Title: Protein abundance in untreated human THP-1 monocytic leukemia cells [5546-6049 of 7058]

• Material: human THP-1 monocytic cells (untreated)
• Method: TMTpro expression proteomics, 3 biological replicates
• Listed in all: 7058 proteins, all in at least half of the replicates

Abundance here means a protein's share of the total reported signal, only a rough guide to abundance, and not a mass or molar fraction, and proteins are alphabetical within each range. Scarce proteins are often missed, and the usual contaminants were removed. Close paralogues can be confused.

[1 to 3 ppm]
ABHD11; ACAD8; ACOT11; ACTN3; ADA2; ADAT1; ADPRH; AGK; AGRN; AGTRAP.
AKAP10; ALDH1A2; ALKBH1; ALOX5; ALPK3; AMDHD2; AMFR; AMMECR1; AMPD3; ANKRD13A.
AOC1; AOC3; AP5B1; APPL2; ARFIP2; ARFRP1; ARHGAP12; ARID4A; ARRDC1; ARV1.
ATF1; ATF7IP2; ATG4B; ATP11A; ATP5PF; ATP9B; ATPAF2; ATXN7; ATXN7L3; B3GNT2.
BAG4; BAHD1; BCAS3; BCL2L1; BCL2L11; BIRC2; BLOC1S2; BORCS6; BORCS7; BRCA2.
BRMS1; BTBD10; BTD; BTN3A2; C11orf68; C15orf40; C18orf32; C1orf198; C1QTNF3; C2CD2.
C5orf24; C7orf25; C8orf82; CA13; CACNA2D1; CALD1; CARD16; CBFA2T2; CCDC150; CCDC186.
CCDC90B; CCDC97; CCNYL1; CCP110; CD101; CD40; CD99; CDCA3; CDK2AP1; CDKN2AIPNL.
CDT1; CENPB; CENPN; CENPQ; CENPT; CEP135; CEP20; CEP76; CEP83; CES2.
CHKA; CHML; CHST11; CMBL; CMC4; CMIP; CMSS1; CNOT6L; CNOT8; CNTLN.
COL18A1; COL6A2; COL6A3; COMP; COPRS; CORO2A; COX19; CRELD1; CRTC1; CRY2.
CSF1R; CSF2RA; CTSV; DCAF16; DCAF6; DCAKD; DCUN1D5; DGKE; DMRTA2; DNA2.
DNAH6; DUSP12; DUSP9; DYM; EAF1; EDRF1; EEIG2; EFCAB14; EFEMP1; ELANE.
EMSY; EPHX2; ESRRA; EVI5; FAAP100; FAM111B; FAM117B; FAM120C; FAM193B; FAM83D.
FANCE; FBRS; FBRSL1; FBXL20; FBXO7; FBXW9; FHL3; FIG4; FKBP14; FLT3.
FLVCR1; FNDC3B; FNIP1; FOXP2; FPGS; FRA10AC1; FTH1; FZD6; GALNS; GANC.
GBP1; GDAP1; GEMIN2; GEMIN6; GEMIN8; GFER; GLDC; GLTP; GMNN; GOLGA1.
GOLGA8M; GPAA1; GRPEL2; GTPBP2; GTPBP6; HAUS5; HAUS7; HECTD4; HERC5; HGSNAT.
HINT3; HJURP; HLCS; HMOX1; HNF4A; HSP90AA5P; HYCC1; ICAM3; INO80C; INSR.
IP6K1; IQCD; ISCA2; ISG20; ISOC2; ITGA7; ITLN2; ITPR2; JADE1; JMY.
KAT5; KATNBL1; KBTBD8; KCTD9; KDM5A; KIAA0319L; KIAA1191; KIDINS220; KIF1C; KMT2B.
KRAS; KRIT1; L3MBTL3; LAMTOR5; LDB1; LDLR; LGALS7; LIAS; LIG4; LMAN2L.
LMNTD2; LONP2; LRCH1; LRRC8D; LRRCC1; LSP1; LYSMD2; LZTR1; MAFK; MAML1.
MAN1A2; MAN2C1; MAP2K7; MAPK7; MARF1; MBLAC2; MBNL3; MBTPS1; MCEE; MED26.
MED6; MEN1; METTL15; METTL18; MFSD1; MICAL2; MINPP1; MIS12; MKNK1; MLX.
MMACHC; MON1B; MPDU1; MRPL50; MRPS24; MST1; MTFP1; MTRES1; MTRFR; MYCBP.
MYL9; MYO19; N4BP2; NAA40; NAGLU; NAIF1; NAP1L5; NDUFAF5; NDUFB11; NEIL2.
NEIL3; NEK2; NEK3; NEK4; NET1; NEURL4; NGRN; NKIRAS2; NPEPL1; NR2C1.
NR2C2; NRROS; NT5DC2; ODR4; OIP5; OMA1; ORC6; P4HTM; PAPOLG; PARG.
PATZ1; PAXIP1; PDE4A; PECR; PET100; PFKM; PGAM4; PGRMC1; PHACTR3; PHF8.
PIGG; PIGR; PIGS; PIK3CA; PIK3CG; PIP4P1; PKNOX1; PKP1; PLCL2; PLEKHA2.
PLXDC2; PMM1; PNPLA6; POC5; POFUT2; POLR2J; POLR3D; PPARD; PPFIA3; PRDM15.
PRKAB1; PRKAB2; PRKAR1B; PRKD3; PRKG2; PROCR; PTGR3; PTPRG; PTPRK; PWWP3A.
R3HCC1L; RAB2B; RAC3; RAD51AP1; RAD54B; RASSF4; RBM38; RBMXL1; RECQL5; REEP3.
RETREG3; RFFL; RFT1; RFWD3; RIC1; RLIM; RMI2; RNASE2; RNASEH1; RNF146.
RNF41; RPUSD1; RRAS; RRAS2; RSPRY1; RTEL1; RUFY2; SACS; SASH3; SC5D.
SCAP; SCARB2; SCD; SCFD2; SCLT1; SCMH1; SDHAF2; SDHAF3; SEC24B; SELENOI.
SEMA4A; SENP2; SEPSECS; SERGEF; SESN3; SFT2D2; SHQ1; SHROOM3; SIGLEC1; SKP2.
SLC25A19; SLC25A20; SLC35F6; SLFN13; SMAD3; SMG7; SNAPC1; SNRK; SNX11; SPC24.
SPICE1; SPTB; SRBD1; SSBP2; SSH2; SSU72; STARD3; STK11IP; STK38L; SURF1.
SYNJ2; SYNPO2; SYTL4; TAF1; TAF2; TAF5; TAF6L; TAGAP; TANC2; TANGO2.
TAPBPL; TAPT1; TATDN3; TBC1D20; TBC1D22A; TBC1D8; TBC1D8B; TBCK; TBRG1; TCF3.
TCF4; TEAD2; TENT2; TENT5A; TEP1; TFCP2; TFEC; TGFB1; THEM6; THG1L.
THTPA; TIPIN; TLK1; TMEM11; TMEM131; TMEM131L; TNIP2; TOP3A; TOP3B; TPCN1.
TRAF7; TREX1; TRMT13; TRPM2; TRPT1; TRPV2; TSC22D2; TSC22D4; TSEN2; TUBB2B.
TUSC1; UACA; UBE2A; UBE2E2; UBE2G2; UBE2Q2; UBXN2B; ULK3; USP32; USP33.
USP34; USP6; UTY; UXS1; VARS2; VMA12; VPS37B; VPS37C; VPS41; VPS8.
WASHC3; WDR24; WDR53; WWOX; XAGE1A; YEATS4; YJU2B; YY1AP1; ZBTB21; ZC3H12D.
ZCCHC17; ZDHHC13; ZEB1; ZFAND3; ZGPAT; ZHX3; ZNF136; ZNF184; ZNF267; ZNF274.
ZNF277; ZNF334; ZNF407; ZNF551; ZNF561; ZNF600; ZNF672; ZNF7; ZNF700; ZNF701.
ZNF8; ZNF865; ZNHIT2; ZWILCH.